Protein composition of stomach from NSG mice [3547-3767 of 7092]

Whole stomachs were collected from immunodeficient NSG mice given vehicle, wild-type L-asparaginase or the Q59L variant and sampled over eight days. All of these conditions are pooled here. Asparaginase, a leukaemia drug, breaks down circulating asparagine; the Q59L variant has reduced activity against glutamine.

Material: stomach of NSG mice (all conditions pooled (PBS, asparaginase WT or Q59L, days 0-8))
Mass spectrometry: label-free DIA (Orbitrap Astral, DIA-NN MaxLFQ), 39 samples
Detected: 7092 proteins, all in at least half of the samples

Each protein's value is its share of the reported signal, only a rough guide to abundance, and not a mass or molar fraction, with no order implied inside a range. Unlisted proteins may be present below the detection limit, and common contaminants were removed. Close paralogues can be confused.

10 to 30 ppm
{"gene": "Abcb1a", "accession": "P21447", "description": "ATP-dependent translocase ABCB1"}
{"gene": "Acap2", "accession": "Q6ZQK5", "description": "Arf-GAP with coiled-coil, ANK repeat and PH domain-containing protein 2"}
{"gene": "Acp5", "accession": "Q05117", "description": "Tartrate-resistant acid phosphatase type 5"}
{"gene": "Adcy5", "accession": "P84309", "description": "Adenylate cyclase type 5"}
{"gene": "Afg2b", "accession": "A0A7N9VSG0", "description": "ATPase family gene 2 protein homolog B"}
{"gene": "Alg10b", "accession": "Q3UGP8", "description": "Dol-P-Glc:Glc(2)Man(9)GlcNAc(2)-PP-Dol alpha-1,2-glucosyltransferase"}
{"gene": "Amt", "accession": "Q8CFA2", "description": "Aminomethyltransferase, mitochondrial"}
{"gene": "Angptl7", "accession": "Q8R1Q3", "description": "Angiopoietin-related protein 7"}
{"gene": "App", "accession": "P12023", "description": "Amyloid-beta precursor protein"}
{"gene": "Arhgap22", "accession": "Q8BL80", "description": "Rho GTPase-activating protein 22"}
{"gene": "Arhgap26", "accession": "Q6ZQ82", "description": "Rho GTPase-activating protein 26"}
{"gene": "Arhgef11", "accession": "Q68FM7", "description": "Rho guanine nucleotide exchange factor 11"}
{"gene": "Atp11b", "accession": "Q6DFW5", "description": "Phospholipid-transporting ATPase IF"}
{"gene": "Atpaf1", "accession": "Q811I0", "description": "ATP synthase mitochondrial F1 complex assembly factor 1"}
{"gene": "B4galnt1", "accession": "Q09200", "description": "Beta-1,4 N-acetylgalactosaminyltransferase 1"}
{"gene": "Bcas2", "accession": "Q9D287", "description": "Pre-mRNA-splicing factor SPF27"}
{"gene": "Bcr", "accession": "Q6PAJ1", "description": "Breakpoint cluster region protein"}
{"gene": "Bicd2", "accession": "Q921C5", "description": "Protein bicaudal D homolog 2"}
{"gene": "Bnip3l", "accession": "Q9Z2F7", "description": "BCL2/adenovirus E1B 19 kDa protein-interacting protein 3-like"}
{"gene": "Bola3", "accession": "Q8CEI1", "description": "BolA-like protein 3"}
{"gene": "Bsdc1", "accession": "Q80Y55", "description": "BSD domain-containing protein 1"}
{"gene": "C1galt1", "accession": "Q9JJ06", "description": "Glycoprotein-N-acetylgalactosamine 3-beta-galactosyltransferase 1"}
{"gene": "Ca4", "accession": "Q64444", "description": "Carbonic anhydrase 4"}
{"gene": "Cadm1", "accession": "Q8R5M8", "description": "Cell adhesion molecule 1"}
{"gene": "Cc2d1a", "accession": "Q8K1A6", "description": "Coiled-coil and C2 domain-containing protein 1A"}
{"gene": "Ccdc9", "accession": "Q8VC31", "description": "Coiled-coil domain-containing protein 9"}
{"gene": "Cd200", "accession": "O54901", "description": "OX-2 membrane glycoprotein"}
{"gene": "Cdc23", "accession": "Q8BGZ4", "description": "Cell division cycle protein 23 homolog"}
{"gene": "Cdc73", "accession": "Q8JZM7", "description": "Parafibromin"}
{"gene": "Cdh16", "accession": "O88338", "description": "Cadherin-16"}
{"gene": "Cdkn1b", "accession": "P46414", "description": "Cyclin-dependent kinase inhibitor 1B"}
{"gene": "Cherp", "accession": "Q8CGZ0", "description": "Calcium homeostasis endoplasmic reticulum protein"}
{"gene": "Chlsn", "accession": "Q9CXL3", "description": "Cholesin"}
{"gene": "Chmp2a", "accession": "Q9DB34", "description": "Charged multivesicular body protein 2a"}
{"gene": "Cldnd1", "accession": "Q9CQX5", "description": "Claudin domain-containing protein 1"}
{"gene": "Clip2", "accession": "Q9Z0H8", "description": "CAP-Gly domain-containing linker protein 2"}
{"gene": "Cmtm6", "accession": "Q9CZ69", "description": "CKLF-like MARVEL transmembrane domain-containing protein 6"}
{"gene": "Cmtr1", "accession": "Q9DBC3", "description": "Cap-specific mRNA (nucleoside-2'-O-)-methyltransferase 1"}
{"gene": "Cnot9", "accession": "Q9JKY0", "description": "CCR4-NOT transcription complex subunit 9"}
{"gene": "Cnst", "accession": "Q8CBC4", "description": "Consortin"}
{"gene": "Cobl", "accession": "Q5NBX1", "description": "Protein cordon-bleu"}
{"gene": "Copz2", "accession": "Q9JHH9", "description": "Coatomer subunit zeta-2"}
{"gene": "Crnkl1", "accession": "P63154", "description": "Crooked neck-like protein 1"}
{"gene": "Cstf1", "accession": "Q99LC2", "description": "Cleavage stimulation factor subunit 1"}
{"gene": "Cstf3", "accession": "Q99LI7", "description": "Cleavage stimulation factor subunit 3"}
{"gene": "Ctps2", "accession": "P70303", "description": "CTP synthase 2"}
{"gene": "Dhrs3", "accession": "O88876", "description": "Short-chain dehydrogenase/reductase 3"}
{"gene": "Dip2a", "accession": "Q8BWT5", "description": "Disco-interacting protein 2 homolog A"}
{"gene": "Dlg2", "accession": "Q91XM9", "description": "Disks large homolog 2"}
{"gene": "Dlgap4", "accession": "B1AZP2", "description": "Disks large-associated protein 4"}
{"gene": "Dnah7c", "accession": "A0A087WR13", "description": "Dynein axonemal heavy chain 7"}
{"gene": "Dnajb12", "accession": "Q9QYI4", "description": "DnaJ homolog subfamily B member 12"}
{"gene": "Dnajc2", "accession": "P54103", "description": "DnaJ homolog subfamily C member 2"}
{"gene": "Dnm3", "accession": "Q8BZ98", "description": "Dynamin-3"}
{"gene": "Dohh", "accession": "Q99LN9", "description": "Deoxyhypusine hydroxylase"}
{"gene": "Dpy30", "accession": "Q99LT0", "description": "Protein dpy-30 homolog"}
{"gene": "Dvl3", "accession": "Q61062", "description": "Segment polarity protein dishevelled homolog DVL-3"}
{"gene": "Eefsec", "accession": "Q9JHW4", "description": "Selenocysteine-specific elongation factor"}
{"gene": "Ehbp1l1", "accession": "Q99MS7", "description": "EH domain-binding protein 1-like protein 1"}
{"gene": "Eif2b2", "accession": "Q99LD9", "description": "Translation initiation factor eIF2B subunit beta"}
{"gene": "Elmo1", "accession": "Q8BPU7", "description": "Engulfment and cell motility protein 1"}
{"gene": "Elp2", "accession": "Q91WG4", "description": "Elongator complex protein 2"}
{"gene": "Emc7", "accession": "Q9EP72", "description": "Endoplasmic reticulum membrane protein complex subunit 7"}
{"gene": "Ephx3", "accession": "Q3V1F8", "description": "Epoxide hydrolase 3"}
{"gene": "Epn2", "accession": "Q8CHU3", "description": "Epsin-2"}
{"gene": "Eps8l3", "accession": "Q91WL0", "description": "Epidermal growth factor receptor kinase substrate 8-like protein 3"}
{"gene": "Fam50a", "accession": "Q9WV03", "description": "Protein FAM50A"}
{"gene": "Fhip2a", "accession": "Q8CDM8", "description": "FHF complex subunit HOOK interacting protein 2A"}
{"gene": "Fip1l1", "accession": "Q9D824", "description": "Pre-mRNA 3'-end-processing factor FIP1"}
{"gene": "Fitm2", "accession": "P59266", "description": "Acyl-coenzyme A diphosphatase FITM2"}
{"gene": "Fmo1", "accession": "P50285", "description": "Flavin-containing monooxygenase 1"}
{"gene": "Fndc3a", "accession": "Q8BX90", "description": "Fibronectin type-III domain-containing protein 3A"}
{"gene": "Frg1", "accession": "P97376", "description": "Protein FRG1"}
{"gene": "Galnt6", "accession": "Q8C7U7", "description": "Polypeptide N-acetylgalactosaminyltransferase 6"}
{"gene": "Gas6", "accession": "Q61592", "description": "Growth arrest-specific protein 6"}
{"gene": "Gbp7", "accession": "Q91Z40", "description": "Guanylate-binding protein 7"}
{"gene": "Gdpd1", "accession": "Q9CRY7", "description": "Lysophospholipase D GDPD1"}
{"gene": "Gigyf2", "accession": "Q6Y7W8", "description": "GRB10-interacting GYF protein 2"}
{"gene": "Gla", "accession": "P51569", "description": "Alpha-galactosidase A"}
{"gene": "Glrx5", "accession": "Q80Y14", "description": "Glutaredoxin-related protein 5, mitochondrial"}
{"gene": "Gprc5a", "accession": "Q8BHL4", "description": "Retinoic acid-induced protein 3"}
{"gene": "Gtf2b", "accession": "P62915", "description": "Transcription initiation factor IIB"}
{"gene": "Heatr5b", "accession": "Q8C547", "description": "HEAT repeat-containing protein 5B"}
{"gene": "Hykk", "accession": "Q5U5V2", "description": "Hydroxylysine kinase"}
{"gene": "Icam2", "accession": "P35330", "description": "Intercellular adhesion molecule 2"}
{"gene": "Ifi35", "accession": "Q9D8C4", "description": "Interferon-induced 35 kDa protein homolog"}
{"gene": "Iigp1", "accession": "Q9QZ85", "description": "Interferon-inducible GTPase 1"}
{"gene": "Inhca", "accession": "Q9DBD0", "description": "Inhibitor of carbonic anhydrase"}
{"gene": "Iqsec1", "accession": "Q8R0S2", "description": "IQ motif and SEC7 domain-containing protein 1"}
{"gene": "Irf2bp1", "accession": "Q8R3Y8", "description": "Interferon regulatory factor 2-binding protein 1"}
{"gene": "Itga2", "accession": "Q62469", "description": "Integrin alpha-2"}
{"gene": "Itga8", "accession": "A2ARA8", "description": "Integrin alpha-8"}
{"gene": "Kalrn", "accession": "A2CG49", "description": "Kalirin"}
{"gene": "Kifc1", "accession": "Q9QWT9", "description": "Kinesin-like protein KIFC1"}
{"gene": "Klf3", "accession": "Q60980", "description": "Krueppel-like factor 3"}
{"gene": "Klhl9", "accession": "Q6ZPT1", "description": "Kelch-like protein 9"}
{"gene": "Lamb3", "accession": "Q61087", "description": "Laminin subunit beta-3"}
{"gene": "Ltn1", "accession": "Q6A009", "description": "E3 ubiquitin-protein ligase listerin"}
{"gene": "Maip1", "accession": "Q8BHE8", "description": "m-AAA protease-interacting protein 1, mitochondrial"}
{"gene": "Mboat2", "accession": "Q8R3I2", "description": "Membrane-bound glycerophospholipid O-acyltransferase 2"}
{"gene": "Mboat7", "accession": "Q8CHK3", "description": "Membrane-bound acylglycerophosphatidylinositol O-acyltransferase MBOAT7"}
{"gene": "Mdn1", "accession": "J3QMC5", "description": "Midasin"}
{"gene": "Mfsd10", "accession": "Q9D2V8", "description": "Major facilitator superfamily domain-containing protein 10"}
{"gene": "Mlph", "accession": "Q91V27", "description": "Melanophilin"}
{"gene": "Mocos", "accession": "Q14CH1", "description": "Molybdenum cofactor sulfurase"}
{"gene": "Mrpl49", "accession": "Q9CQ40", "description": "Large ribosomal subunit protein mL49"}
{"gene": "Mrpl53", "accession": "Q9D1H8", "description": "Large ribosomal subunit protein mL53"}
{"gene": "Mrps25", "accession": "Q9D125", "description": "Small ribosomal subunit protein mS25"}
{"gene": "Mrtfb", "accession": "P59759", "description": "Myocardin-related transcription factor B"}
{"gene": "Mta3", "accession": "Q924K8", "description": "Metastasis-associated protein MTA3"}
{"gene": "Mtm1", "accession": "Q9Z2C5", "description": "Myotubularin"}
{"gene": "Mvd", "accession": "Q99JF5", "description": "Diphosphomevalonate decarboxylase"}
{"gene": "Myd88", "accession": "P22366", "description": "Myeloid differentiation primary response protein MyD88"}
{"gene": "Naglu", "accession": "O88325", "description": "Alpha-N-acetylglucosaminidase"}
{"gene": "Nelfb", "accession": "Q8C4Y3", "description": "Negative elongation factor B"}
{"gene": "Nf1", "accession": "Q04690", "description": "Neurofibromin"}
{"gene": "Nhlrc3", "accession": "Q8CCH2", "description": "NHL repeat-containing protein 3"}
{"gene": "Nploc4", "accession": "P60670", "description": "Nuclear protein localization protein 4 homolog"}
{"gene": "Nt5dc3", "accession": "Q3UHB1", "description": "5'-nucleotidase domain-containing protein 3"}
{"gene": "Nubp2", "accession": "Q9R061", "description": "Cytosolic Fe-S cluster assembly factor NUBP2"}
{"gene": "Nubpl", "accession": "Q9CWD8", "description": "Iron-sulfur cluster transfer protein NUBPL"}
{"gene": "Nup153", "accession": "E9Q3G8", "description": "Nuclear pore complex protein Nup153"}
{"gene": "Osbp2", "accession": "Q5QNQ6", "description": "Oxysterol-binding protein 2"}
{"gene": "Osbpl1a", "accession": "Q91XL9", "description": "Oxysterol-binding protein-related protein 1"}
{"gene": "Otud6b", "accession": "Q8K2H2", "description": "Deubiquitinase OTUD6B"}
{"gene": "Palmd", "accession": "Q9JHU2", "description": "Palmdelphin"}
{"gene": "Parp3", "accession": "Q3ULW8", "description": "Protein mono-ADP-ribosyltransferase PARP3"}
{"gene": "Parp9", "accession": "Q8CAS9", "description": "Protein mono-ADP-ribosyltransferase PARP9"}
{"gene": "Pdzd2", "accession": "E9Q1M1", "description": "PDZ domain-containing protein 2"}
{"gene": "Phkb", "accession": "Q7TSH2", "description": "Phosphorylase b kinase regulatory subunit beta"}
{"gene": "Pi4k2a", "accession": "Q2TBE6", "description": "Phosphatidylinositol 4-kinase type 2-alpha"}
{"gene": "Plbd2", "accession": "Q3TCN2", "description": "Putative phospholipase B-like 2"}
{"gene": "Plcg2", "accession": "Q8CIH5", "description": "1-phosphatidylinositol 4,5-bisphosphate phosphodiesterase gamma-2"}
{"gene": "Plekho2", "accession": "Q8K124", "description": "Pleckstrin homology domain-containing family O member 2"}
{"gene": "Podxl", "accession": "Q9R0M4", "description": "Podocalyxin"}
{"gene": "Ppat", "accession": "Q8CIH9", "description": "Amidophosphoribosyltransferase"}
{"gene": "Ppie", "accession": "Q9QZH3", "description": "Peptidyl-prolyl cis-trans isomerase E"}
{"gene": "Ppp1r11", "accession": "Q8K1L5", "description": "E3 ubiquitin-protein ligase PPP1R11"}
{"gene": "Ppp1r13l", "accession": "Q5I1X5", "description": "RelA-associated inhibitor"}
{"gene": "Ppp1r18", "accession": "Q8BQ30", "description": "Phostensin"}
{"gene": "Ppp1r21", "accession": "Q3TDD9", "description": "Protein phosphatase 1 regulatory subunit 21"}
{"gene": "Ppp4r3a", "accession": "Q6P2K6", "description": "Serine/threonine-protein phosphatase 4 regulatory subunit 3A"}
{"gene": "Prkag2", "accession": "Q91WG5", "description": "5'-AMP-activated protein kinase subunit gamma-2"}
{"gene": "Prp4k", "accession": "Q61136", "description": "Serine/threonine-protein kinase PRP4 homolog"}
{"gene": "Ptprf", "accession": "A2A8L5", "description": "Receptor-type tyrosine-protein phosphatase F"}
{"gene": "Ptprg", "accession": "Q05909", "description": "Receptor-type tyrosine-protein phosphatase gamma"}
{"gene": "Pum1", "accession": "Q80U78", "description": "Pumilio homolog 1"}
{"gene": "Pym1", "accession": "Q8CHP5", "description": "Partner of Y14 and mago"}
{"gene": "Q8C3W1", "accession": "Q8C3W1", "description": "Uncharacterized protein C1orf198 homolog"}
{"gene": "Qrsl1", "accession": "Q9CZN8", "description": "Glutamyl-tRNA(Gln) amidotransferase subunit A, mitochondrial"}
{"gene": "Rab13", "accession": "Q9DD03", "description": "Ras-related protein Rab-13"}
{"gene": "Rap1gap", "accession": "A2ALS5", "description": "Rap1 GTPase-activating protein 1"}
{"gene": "Rdh10", "accession": "Q8VCH7", "description": "Retinol dehydrogenase 10"}
{"gene": "Relch", "accession": "Q148V7", "description": "RAB11-binding protein RELCH"}
{"gene": "Rmc1", "accession": "Q8VC42", "description": "Regulator of MON1-CCZ1 complex"}
{"gene": "Rnase4", "accession": "Q9JJH1", "description": "Ribonuclease 4"}
{"gene": "Rnaset2a/Rnaset2b", "accession": "C0HKG5", "description": "Ribonuclease T2-A"}
{"gene": "Rnf181", "accession": "Q9CY62", "description": "E3 ubiquitin-protein ligase RNF181"}
{"gene": "Rnf214", "accession": "Q8BFU3", "description": "RING finger protein 214"}
{"gene": "Rnf40", "accession": "Q3U319", "description": "E3 ubiquitin-protein ligase BRE1B"}
{"gene": "RO60", "accession": "O08848", "description": "RNA-binding protein Ro60"}
{"gene": "Rpa1", "accession": "Q8VEE4", "description": "Replication protein A 70 kDa DNA-binding subunit"}
{"gene": "Rrm1", "accession": "P07742", "description": "Ribonucleoside-diphosphate reductase large subunit"}
{"gene": "Rrp9", "accession": "Q91WM3", "description": "U3 small nucleolar RNA-interacting protein 2"}
{"gene": "RtcA", "accession": "Q9D7H3", "description": "RNA 3'-terminal phosphate cyclase"}
{"gene": "Rtn3", "accession": "Q9ES97", "description": "Reticulon-3"}
{"gene": "S100a6", "accession": "P14069", "description": "Protein S100-A6"}
{"gene": "Sardh", "accession": "Q99LB7", "description": "Sarcosine dehydrogenase, mitochondrial"}
{"gene": "Sart1", "accession": "Q9Z315", "description": "U4/U6.U5 tri-snRNP-associated protein 1"}
{"gene": "Sbno1", "accession": "Q689Z5", "description": "Protein strawberry notch homolog 1"}
{"gene": "Sf1", "accession": "Q64213", "description": "Splicing factor 1"}
{"gene": "Sh3kbp1", "accession": "Q8R550", "description": "SH3 domain-containing kinase-binding protein 1"}
{"gene": "Skic8", "accession": "Q9ERF3", "description": "Superkiller complex protein 8"}
{"gene": "Slain2", "accession": "Q8CI08", "description": "SLAIN motif-containing protein 2"}
{"gene": "Slc25a21", "accession": "Q8BZ09", "description": "Mitochondrial 2-oxodicarboxylate carrier"}
{"gene": "Slc25a51", "accession": "Q5HZI9", "description": "Mitochondrial nicotinamide adenine dinucleotide transporter SLC25A51"}
{"gene": "Slc4a4", "accession": "O88343", "description": "Electrogenic sodium bicarbonate cotransporter 1"}
{"gene": "Smarca2", "accession": "Q6DIC0", "description": "SWI/SNF-related matrix-associated actin-dependent regulator of chromatin subfamily A member 2"}
{"gene": "Smim20", "accession": "D3Z7Q2", "description": "Small integral membrane protein 20"}
{"gene": "Snap47", "accession": "Q8R570", "description": "Synaptosomal-associated protein 47"}
{"gene": "Snw1", "accession": "Q9CSN1", "description": "SNW domain-containing protein 1"}
{"gene": "Spg7", "accession": "Q3ULF4", "description": "Mitochondrial inner membrane m-AAA protease component paraplegin"}
{"gene": "Srsf11", "accession": "Q3UIX4", "description": "Serine and arginine-rich splicing factor 11"}
{"gene": "Stag2", "accession": "O35638", "description": "Cohesin subunit SA-2"}
{"gene": "Stat5b", "accession": "P42232", "description": "Signal transducer and activator of transcription 5B"}
{"gene": "Stk26", "accession": "Q99JT2", "description": "Serine/threonine-protein kinase 26"}
{"gene": "Stk38l", "accession": "Q7TSE6", "description": "Serine/threonine-protein kinase 38-like"}
{"gene": "Strn", "accession": "O55106", "description": "Striatin"}
{"gene": "Stx6", "accession": "Q9JKK1", "description": "Syntaxin-6"}
{"gene": "Sult2b1", "accession": "O35400", "description": "Sulfotransferase 2B1"}
{"gene": "Supt6h", "accession": "Q62383", "description": "Transcription elongation factor SPT6"}
{"gene": "Tamm41", "accession": "Q3TUH1", "description": "Phosphatidate cytidylyltransferase, mitochondrial"}
{"gene": "Tars3", "accession": "Q8BLY2", "description": "Threonine--tRNA ligase 2, cytoplasmic"}
{"gene": "Tatdn1", "accession": "Q6P8M1", "description": "Deoxyribonuclease TATDN1"}
{"gene": "Tax1bp1", "accession": "Q3UKC1", "description": "Tax1-binding protein 1 homolog"}
{"gene": "Tbc1d13", "accession": "Q8R3D1", "description": "TBC1 domain family member 13"}
{"gene": "Tdrd7", "accession": "Q8K1H1", "description": "Tudor domain-containing protein 7"}
{"gene": "Thoc1", "accession": "Q8R3N6", "description": "THO complex subunit 1"}
{"gene": "Thoc3", "accession": "Q8VE80", "description": "THO complex subunit 3"}
{"gene": "Tpd52l1", "accession": "O54818", "description": "Tumor protein D53"}
{"gene": "Trappc9", "accession": "Q3U0M1", "description": "Trafficking protein particle complex subunit 9"}
{"gene": "Trex2", "accession": "Q9R1A9", "description": "Three prime repair exonuclease 2"}
{"gene": "Trim56", "accession": "Q80VI1", "description": "E3 ubiquitin-protein ligase TRIM56"}
{"gene": "Tubg1", "accession": "P83887", "description": "Tubulin gamma-1 chain"}
{"gene": "Tvp23b", "accession": "Q9D8T4", "description": "Golgi apparatus membrane protein TVP23 homolog B"}
{"gene": "Uba7", "accession": "Q9DBK7", "description": "Ubiquitin-like modifier-activating enzyme 7"}
{"gene": "Ube2o", "accession": "Q6ZPJ3", "description": "(E3-independent) E2 ubiquitin-conjugating enzyme UBE2O"}
{"gene": "Ube4a", "accession": "E9Q735", "description": "Ubiquitin conjugation factor E4 A"}
{"gene": "Ube4b", "accession": "Q9ES00", "description": "Ubiquitin conjugation factor E4 B"}
{"gene": "Ubxn1", "accession": "Q922Y1", "description": "UBX domain-containing protein 1"}
{"gene": "Uros", "accession": "P51163", "description": "Uroporphyrinogen-III synthase"}
{"gene": "Vamp3", "accession": "P63024", "description": "Vesicle-associated membrane protein 3"}
{"gene": "Vps18", "accession": "Q8R307", "description": "Vacuolar protein sorting-associated protein 18 homolog"}
{"gene": "Vps52", "accession": "Q8C754", "description": "Vacuolar protein sorting-associated protein 52 homolog"}
{"gene": "Vti1a", "accession": "O89116", "description": "Vesicle transport through interaction with t-SNAREs homolog 1A"}
{"gene": "Wdr18", "accession": "Q4VBE8", "description": "WD repeat-containing protein 18"}
{"gene": "Wdr44", "accession": "Q6NVE8", "description": "WD repeat-containing protein 44"}
{"gene": "Wdr46", "accession": "Q9Z0H1", "description": "WD repeat-containing protein 46"}
{"gene": "Yars2", "accession": "Q8BYL4", "description": "Tyrosine--tRNA ligase, mitochondrial"}
{"gene": "Zdhhc6", "accession": "Q9CPV7", "description": "Palmitoyltransferase ZDHHC6"}
{"gene": "Zzef1", "accession": "Q5SSH7", "description": "Zinc finger ZZ-type and EF-hand domain-containing protein 1"}